== RPL37 (Ribosomal protein L37), Gallus gallus ==

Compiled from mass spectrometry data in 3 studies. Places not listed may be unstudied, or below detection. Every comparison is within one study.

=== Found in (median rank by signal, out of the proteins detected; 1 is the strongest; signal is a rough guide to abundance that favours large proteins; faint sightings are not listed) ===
- bursa of Fabricius (Gallus gallus with Reticuloendotheliosis virus) — #1800 of 5600 (1 study)
- chondrogenic micromass culture — #2200 of 5900 (1 study)

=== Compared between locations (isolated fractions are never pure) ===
- migrasomes (collagen) vs cell body [Gallus gallus embryo cells]: 2.2x higher (n=3)